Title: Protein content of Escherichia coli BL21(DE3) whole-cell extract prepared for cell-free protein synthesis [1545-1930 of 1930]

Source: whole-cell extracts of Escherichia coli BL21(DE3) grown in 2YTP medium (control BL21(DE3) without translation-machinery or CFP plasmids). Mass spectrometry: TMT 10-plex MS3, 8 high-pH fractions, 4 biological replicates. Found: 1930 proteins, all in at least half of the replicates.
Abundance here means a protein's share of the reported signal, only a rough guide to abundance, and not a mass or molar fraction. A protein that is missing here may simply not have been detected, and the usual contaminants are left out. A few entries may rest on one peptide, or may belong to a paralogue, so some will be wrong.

Symbol	Amount (ppm)
ECBD_0207	11
ECBD_2333	11
ntrC	11
lpxM	11
ECBD_3823	11
ECBD_2226	11
ECBD_1890	11
ECBD_0374	11
fdhD	11
ECBD_1876	11
ECBD_1085	11
ECBD_2766	11
ECBD_2505	11
menF	11
fadJ	11
ECBD_1383	11
ECBD_2643	11
ECBD_3896	11
ECBD_2907	11
ECBD_1643	11
ECBD_1586	11
ECBD_4191	11
ECBD_1796	11
ECBD_3423	11
ECBD_3088	10
lapA	10
ECBD_3909	10
ECBD_2633	10
ECBD_2320	10
lapB	10
ECBD_2240	10
ECBD_4139	10
ECBD_4275	10
ECBD_3987	10
ECBD_0191	10
fadI	10
ECBD_2910	9.9
ECBD_2795	9.9
ECBD_1252	9.8
ECBD_1836	9.7
ECBD_0096	9.7
ECBD_4216	9.7
ECBD_0138	9.7
ECBD_2929	9.6
ECBD_4014	9.6
ECBD_1524	9.5
ECBD_1760	9.5
ECBD_0111	9.5
macB	9.4
clsA	9.4
ECBD_3333	9.3
ECBD_3810	9.3
xni	9.3
ECBD_1041	9.2
ECBD_1573	9.1
ECBD_1874	9.1
ECBD_2430	9.1
ECBD_0360	9
menC	9
ECBD_0014	9
ECBD_3063	8.9
ECBD_3710	8.8
leuD	8.8
hemH	8.7
ECBD_0954	8.7
rlmF	8.7
ECBD_0998	8.6
ECBD_2686	8.6
ECBD_3865	8.6
rlmD	8.6
ECBD_3659	8.5
yaiI	8.5
ECBD_3559	8.5
tilS	8.5
ECBD_0655	8.5
ECBD_0519	8.5
ECBD_2939	8.5
ECBD_1504	8.4
ECBD_1799	8.3
trpF	8.3
ECBD_1391	8.3
ECBD_2075	8.3
dtpA	8.2
ECBD_3497	8.2
ECBD_3471	8.1
ECBD_2976	8.1
ECBD_2968	8.1
ECBD_4243	8.1
ECBD_3058	8
ECBD_2514	7.8
ECBD_1091	7.8
ECBD_0970	7.7
ECBD_1176	7.7
ECBD_3089	7.6
dapF	7.6
ECBD_1485	7.5
ECBD_0718	7.5
gltP	7.5
ECBD_3167	7.4
ECBD_0989	7.4
mltC	7.4
ECBD_3756	7.4
ECBD_2525	7.4
ECBD_0917	7.3
ECBD_3880	7.3
nhaP2	7.3
ECBD_0015	7.3
ECBD_2024	7.2
mrdB	7.2
ECBD_3780	7.1
ECBD_3818	7.1
ECBD_3045	7.1
ECBD_1923	7.1
ECBD_1852	7
ECBD_3236	7
ECBD_3885	7
menI	6.9
leuA	6.9
ftsW	6.9
ECBD_4238	6.9
ECBD_3642	6.9
ECBD_4213	6.9
rcsC	6.8
pxpA	6.8
ECBD_1480	6.7
ECBD_1130	6.7
recR	6.7
ECBD_2282	6.6
ECBD_2532	6.6
corA	6.6
ECBD_2289	6.6
ECBD_3300	6.6
cmoM	6.6
ECBD_0121	6.6
btuF	6.5
ycgN	6.5
ECBD_0209	6.5
ECBD_4174	6.4
rimK	6.4
ECBD_0943	6.3
wecD	6.3
ECBD_1506	6.3
ECBD_0734	6.3
moaC	6.2
ECBD_2193	6.2
treA	6.2
ECBD_0942	6.2
dmsD	6.2
ECBD_0911	6.2
ECBD_4320	6.2
ycaR	6.2
ECBD_3280	6.1
ECBD_2315	6.1
ECBD_1527	6.1
ECBD_0364	6.1
ECBD_0253	6.1
ECBD_3090	6
lysA	6
ECBD_3069	6
ECBD_3941	5.9
ECBD_1223	5.9
ECBD_2517	5.9
ECBD_1303	5.9
ECBD_2316	5.8
mutL	5.8
ubiA	5.8
ubiX	5.8
ECBD_3773	5.8
ECBD_0080	5.7
ECBD_2415	5.7
uppP	5.7
selU	5.6
ECBD_2924	5.6
ECBD_0748	5.5
ECBD_4231	5.5
ECBD_2372	5.4
ECBD_2370	5.4
ECBD_4142	5.3
ECBD_0099	5.3
ECBD_3643	5.3
ECBD_0714	5.3
ECBD_1351	5.3
ECBD_0390	5.3
ECBD_1592	5.3
ECBD_0649	5.2
ECBD_1044	5.2
ECBD_1210	5.2
nikR	5.2
ECBD_2497	5.1
ECBD_1851	5.1
nfi	5.1
ECBD_0061	5.1
clpS	5.1
topB	5.1
dgt	5
ECBD_0110	5
ECBD_2539	5
ECBD_2950	5
yqhA	5
ECBD_2523	5
ECBD_1030	4.9
ftsL	4.9
yafD	4.9
znuC	4.8
ECBD_0551	4.8
ECBD_1291	4.8
ECBD_3844	4.7
ECBD_3165	4.7
ECBD_4189	4.7
ECBD_1733	4.5
ECBD_1352	4.5
bioD	4.5
ECBD_2397	4.4
ECBD_1338	4.4
rbsK	4.4
recD	4.4
nuoK	4.4
ECBD_0210	4.4
ECBD_2965	4.3
ECBD_0303	4.3
ECBD_0208	4.2
ECBD_0249	4.2
ECBD_1816	4.2
ECBD_2327	4.1
purT	4.1
zntB	4.1
ECBD_3365	4.1
frdD	4
ECBD_3259	4
nei	3.9
ade	3.8
ECBD_1511	3.8
ECBD_1448	3.8
ECBD_3092	3.8
ECBD_0657	3.8
ECBD_2244	3.7
ECBD_2112	3.7
pcm	3.7
ECBD_3166	3.7
ECBD_3648	3.7
ECBD_1679	3.7
ECBD_1473	3.7
tusA	3.6
ECBD_1333	3.6
ECBD_3319	3.5
nadK	3.5
dusC	3.5
ECBD_1967	3.5
ECBD_0388	3.5
ECBD_1534	3.5
acpH	3.5
ECBD_1999	3.4
ECBD_3432	3.4
ECBD_1887	3.4
ECBD_2040	3.4
murJ	3.4
ECBD_2220	3.3
ECBD_1795	3.3
ECBD_3633	3.3
ECBD_0971	3.3
ECBD_1334	3.3
ECBD_1358	3.2
ECBD_1183	3.2
ECBD_2048	3.1
hybF	3.1
ECBD_0034	3.1
mdtA	3.1
ECBD_1258	3.1
purF	3.1
ECBD_1222	3.1
yafV	3
ECBD_1503	3
ECBD_1068	3
yacL	3
ECBD_0719	3
cobS	3
ECBD_0871	3
ECBD_2277	2.9
ECBD_1476	2.9
ECBD_1216	2.9
ECBD_2460	2.9
ECBD_4233	2.9
yccX	2.8
rlmC	2.8
recB	2.8
ECBD_2825	2.8
ECBD_3698	2.7
plsX	2.7
ECBD_1439	2.7
ECBD_3207	2.7
coaE	2.6
ECBD_2388	2.6
ECBD_3232	2.6
ECBD_3518	2.6
ECBD_2363	2.6
ECBD_2420	2.6
ECBD_0778	2.5
ECBD_3797	2.5
yfiC	2.5
ECBD_3507	2.5
ECBD_3762	2.5
ECBD_3262	2.4
ECBD_0913	2.4
ECBD_3061	2.4
ECBD_0713	2.4
viaA	2.4
norR	2.3
ECBD_3940	2.3
lon	2.3
ybjL	2.3
ECBD_4031	2.3
clcA	2.3
ECBD_2727	2.3
kefC	2.3
ECBD_3213	2.2
ECBD_3769	2.2
ECBD_3260	2.2
ECBD_2634	2.2
recF	2.1
ECBD_0877	2.1
ECBD_2027	2.1
rbsA	2.1
ECBD_1220	2.1
ECBD_2831	2
ECBD_3686	2
ECBD_3037	2
ECBD_2502	1.9
ECBD_2601	1.9
tadA	1.8
priA	1.8
ECBD_2152	1.8
ECBD_0097	1.8
ECBD_1043	1.8
aaeA	1.8
yhbP	1.8
ECBD_0494	1.7
ECBD_3538	1.7
ECBD_4289	1.7
ECBD_1129	1.7
ECBD_2145	1.7
hemF	1.7
ECBD_2771	1.6
ECBD_2317	1.6
matP	1.6
hcaE	1.5
ECBD_1642	1.5
ECBD_2403	1.5
lpxK	1.5
ECBD_3665	1.5
ECBD_1468	1.5
aat	1.4
ECBD_0925	1.4
plsY	1.4
ECBD_2314	1.4
glsA	1.3
ECBD_0395	1.3
ECBD_1659	1.3
ECBD_0891	1.3
nudI	1.3
astB	1.3
uvrC	1.3
ECBD_1302	1.2
ECBD_2058	1.2
ECBD_3160	1.2
ECBD_3976	1.1
ECBD_2868	1.1
ECBD_2291	1
ECBD_0336	0.98
ECBD_1297	0.88
ECBD_0637	0.82
ynfC	0.78
ECBD_2459	0.76
ECBD_3411	0.72
ECBD_1257	0.63
ECBD_3172	0.58
ECBD_0765	0.55
ECBD_1844	0.55
glgX	0.47
cobT	0.45
ECBD_0035	0.4
ECBD_3670	0.34
mdtC	0.28
ECBD_2165	0.28
ECBD_3351	0.23
ECBD_0867	0.17
ECBD_0068	0.15